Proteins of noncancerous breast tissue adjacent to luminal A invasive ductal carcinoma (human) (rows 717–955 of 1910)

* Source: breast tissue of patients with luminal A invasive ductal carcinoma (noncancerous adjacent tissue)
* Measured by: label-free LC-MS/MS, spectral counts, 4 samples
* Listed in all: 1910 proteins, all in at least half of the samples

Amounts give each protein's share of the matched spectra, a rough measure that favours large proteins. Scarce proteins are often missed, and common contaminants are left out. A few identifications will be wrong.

| Gene | Amount (ppm) | Seen in |
| --- | --- | --- |
| SNRPB/SNRPN | 260 | 4/4 |
| SPTB/SPTBN1 | 260 | 3/4 |
| VASP | 260 | 4/4 |
| FH | 260 | 4/4 |
| CYFIP1 | 260 | 4/4 |
| SARS1 | 260 | 4/4 |
| EIF3CL/EIF3C | 260 | 4/4 |
| PSMC2 | 260 | 4/4 |
| CD36 | 260 | 4/4 |
| SSC5D | 260 | 3/4 |
| MACROH2A2 | 260 | 4/4 |
| RPL23A | 260 | 4/4 |
| SLC25A5/SLC25A4/SLC25A31 | 260 | 4/4 |
| H2BC11/H2BC17/H2BC3/… | 260 | 4/4 |
| ARPC3 | 260 | 4/4 |
| NUCB2 | 260 | 4/4 |
| ARPC4 | 260 | 4/4 |
| G6PD | 260 | 4/4 |
| PACSIN2 | 260 | 3/4 |
| MAPK3 | 260 | 3/4 |
| NIPSNAP2 | 260 | 4/4 |
| VAPA | 260 | 4/4 |
| RPL36 | 260 | 4/4 |
| U2AF2 | 260 | 4/4 |
| APRT | 260 | 4/4 |
| COPG1 | 260 | 3/4 |
| ARL6IP5 | 260 | 4/4 |
| RPL18A | 260 | 4/4 |
| AP2M1 | 260 | 4/4 |
| NOP58 | 250 | 4/4 |
| TMPO | 250 | 4/4 |
| DBNL | 250 | 4/4 |
| RPL9 | 250 | 4/4 |
| FUS | 250 | 4/4 |
| TXNL1 | 250 | 4/4 |
| IGKV3-20 | 250 | 2/4 |
| ARCN1 | 250 | 4/4 |
| RPLP1 | 250 | 4/4 |
| SF3B3 | 250 | 4/4 |
| RAB14 | 250 | 4/4 |
| PSMA4 | 250 | 4/4 |
| RAN | 250 | 4/4 |
| GSR | 250 | 4/4 |
| LRPPRC | 240 | 4/4 |
| PGRMC1 | 240 | 4/4 |
| TSN | 240 | 4/4 |
| SORD | 240 | 4/4 |
| GGT5 | 240 | 4/4 |
| H1-5 | 240 | 4/4 |
| SRSF7 | 240 | 4/4 |
| SERPINF2 | 240 | 4/4 |
| NIBAN2 | 240 | 4/4 |
| ATP5PF | 240 | 4/4 |
| EIF3D | 240 | 4/4 |
| CLIC4 | 240 | 3/4 |
| SNRPD1 | 240 | 4/4 |
| CORO6/CORO1C | 240 | 2/4 |
| KCTD16/KCTD12 | 240 | 2/4 |
| SORBS1 | 240 | 3/4 |
| RPS15A | 240 | 4/4 |
| SNTB2 | 240 | 4/4 |
| HNRNPAB | 240 | 4/4 |
| SUSD2 | 240 | 4/4 |
| IGKV4-1 | 230 | 4/4 |
| NAMPT | 230 | 4/4 |
| SEC13 | 230 | 4/4 |
| NT5E | 230 | 3/4 |
| C1QBP | 230 | 4/4 |
| CPNE1 | 230 | 4/4 |
| EIF3I | 230 | 4/4 |
| EIF3A | 230 | 4/4 |
| MYO6 | 230 | 4/4 |
| SNU13 | 230 | 4/4 |
| DSG2 | 230 | 4/4 |
| HNRNPDL | 230 | 4/4 |
| PSMB1 | 230 | 4/4 |
| LAMB3 | 230 | 3/4 |
| RPL24 | 230 | 4/4 |
| RTRAF | 230 | 4/4 |
| OXCT1 | 230 | 4/4 |
| SEC22B | 230 | 4/4 |
| MYH14 | 230 | 4/4 |
| ALDOC | 230 | 4/4 |
| BASP1 | 230 | 3/4 |
| SF3B2 | 230 | 3/4 |
| FABP5P3/FABP5 | 230 | 3/4 |
| EFEMP2 | 230 | 4/4 |
| LYZ | 230 | 3/4 |
| VPS26A | 230 | 4/4 |
| LRRC59 | 230 | 4/4 |
| PSMD2 | 230 | 4/4 |
| NSF | 230 | 4/4 |
| CRIP1 | 230 | 4/4 |
| PRPF19 | 230 | 4/4 |
| ECH1 | 230 | 4/4 |
| ACLY | 230 | 3/4 |
| SDHB | 230 | 4/4 |
| CRYZ | 220 | 4/4 |
| RPL19 | 220 | 4/4 |
| REEP5 | 220 | 4/4 |
| CYB5A | 220 | 4/4 |
| EEA1 | 220 | 3/4 |
| SF3A1 | 220 | 4/4 |
| FKBP2 | 220 | 4/4 |
| NDUFA5 | 220 | 4/4 |
| FBLN7 | 220 | 4/4 |
| PTGES3 | 220 | 4/4 |
| AIMP1 | 220 | 4/4 |
| DDAH1 | 220 | 4/4 |
| CBX1/CBX3 | 220 | 3/4 |
| CRK | 220 | 4/4 |
| CD81 | 220 | 4/4 |
| DKC1 | 220 | 4/4 |
| MAP1B/MAP1A | 220 | 3/4 |
| HLA-B | 220 | 4/4 |
| FGL2 | 220 | 4/4 |
| S100B | 220 | 4/4 |
| CIRBP | 220 | 4/4 |
| KCTD12 | 220 | 2/4 |
| APOE | 220 | 3/4 |
| COX5B | 220 | 4/4 |
| SNRNP200 | 220 | 4/4 |
| RARS1 | 220 | 4/4 |
| C8G | 220 | 4/4 |
| NDRG2 | 220 | 4/4 |
| SEPTIN11 | 210 | 2/4 |
| CTSB | 210 | 4/4 |
| AK3 | 210 | 4/4 |
| NAP1L4 | 210 | 4/4 |
| RALY | 210 | 4/4 |
| DDTL/DDT | 210 | 4/4 |
| SSBP1 | 210 | 4/4 |
| KANK2 | 210 | 3/4 |
| COPE | 210 | 4/4 |
| HNRNPF | 210 | 4/4 |
| TUBA4A | 210 | 4/4 |
| MRC2 | 210 | 3/4 |
| MACF1 | 210 | 3/4 |
| HLA-DRA/HLA-DQA2 | 210 | 4/4 |
| STAT3 | 210 | 4/4 |
| SCARB2 | 210 | 4/4 |
| PRKAR1A | 210 | 4/4 |
| RPL35 | 210 | 4/4 |
| C7 | 210 | 3/4 |
| S100A4 | 210 | 4/4 |
| TUBB2A/TUBB2B | 210 | 4/4 |
| LRRC47 | 210 | 4/4 |
| MGST3 | 210 | 3/4 |
| SERPINB5 | 210 | 3/4 |
| RPL11 | 210 | 4/4 |
| TFAM | 210 | 3/4 |
| RO60 | 210 | 4/4 |
| GNG12 | 210 | 4/4 |
| FLII | 210 | 4/4 |
| RAB1A | 210 | 3/4 |
| CD5L | 210 | 3/4 |
| HUWE1 | 210 | 3/4 |
| FKBP3 | 210 | 4/4 |
| ERLIN1/ERLIN2 | 210 | 3/4 |
| ELAVL1 | 210 | 4/4 |
| HSPA2 | 210 | 4/4 |
| FUBP1 | 210 | 4/4 |
| PCBP3/PCBP4/PCBP1 | 200 | 3/4 |
| NIT2 | 200 | 3/4 |
| RPL22/RPL22L1 | 200 | 4/4 |
| CCAR2 | 200 | 4/4 |
| AIFM1 | 200 | 4/4 |
| NARS1 | 200 | 4/4 |
| SERBP1 | 200 | 4/4 |
| EIF3B | 200 | 3/4 |
| ALDH16A1 | 200 | 3/4 |
| CNPY2 | 200 | 4/4 |
| ARPC5 | 200 | 4/4 |
| PFKP | 200 | 3/4 |
| IMPDH2 | 200 | 3/4 |
| UBE2I | 200 | 4/4 |
| CYC1 | 200 | 4/4 |
| UQCRFS1P1/UQCRFS1 | 200 | 4/4 |
| C4B | 200 | 3/4 |
| LAMA3 | 200 | 4/4 |
| PDXK | 200 | 4/4 |
| RPL38 | 190 | 4/4 |
| GTF2I | 190 | 4/4 |
| PSIP1 | 190 | 4/4 |
| IGHV3-64/IGHV7-4-1/IGHV3-64D | 190 | 2/4 |
| TES | 190 | 4/4 |
| ACAA1 | 190 | 4/4 |
| SEC23A | 190 | 4/4 |
| XPO1 | 190 | 4/4 |
| RPL31 | 190 | 4/4 |
| GSS | 190 | 3/4 |
| GOT1 | 190 | 4/4 |
| FARSA | 190 | 4/4 |
| COX5A | 190 | 4/4 |
| APOC3 | 190 | 4/4 |
| CRABP2 | 190 | 4/4 |
| UPF1 | 190 | 4/4 |
| PPP2R2A/PPP2R2B/PPP2R2D | 190 | 4/4 |
| NDUFV2 | 190 | 3/4 |
| CAND2/CAND1 | 190 | 2/4 |
| PSMC1 | 190 | 4/4 |
| COX4I1 | 190 | 4/4 |
| CDC37 | 190 | 4/4 |
| GPNMB | 190 | 4/4 |
| RPL35A | 190 | 4/4 |
| C11orf54 | 190 | 4/4 |
| RPS21 | 190 | 4/4 |
| SF1 | 190 | 4/4 |
| UQCRC1 | 190 | 2/4 |
| AP2A2 | 190 | 4/4 |
| NAP1L1 | 190 | 4/4 |
| CTSC | 190 | 3/4 |
| GRHPR | 190 | 4/4 |
| TKFC | 190 | 4/4 |
| LMOD1 | 190 | 3/4 |
| SH3BGRL3 | 190 | 4/4 |
| STRAP | 190 | 4/4 |
| MAPRE1 | 190 | 4/4 |
| NCKAP1 | 190 | 3/4 |
| ANP32B | 190 | 4/4 |
| TMT1A | 190 | 4/4 |
| DCXR | 190 | 4/4 |
| NUTF2 | 190 | 4/4 |
| PTPA | 190 | 3/4 |
| MCTS1 | 190 | 4/4 |
| GPD2 | 190 | 3/4 |
| RPS24 | 190 | 4/4 |
| RCN3 | 190 | 4/4 |
| NDUFS3 | 190 | 4/4 |
| STOM | 190 | 4/4 |
| STAT1 | 190 | 3/4 |
| BDH2 | 190 | 4/4 |
| SETSIP/SET | 190 | 4/4 |
| HEBP2 | 190 | 4/4 |
| ALAD | 190 | 4/4 |
| CAPZA2 | 180 | 4/4 |
| QARS1 | 180 | 4/4 |
| PSMC6 | 180 | 4/4 |
| TECR | 180 | 4/4 |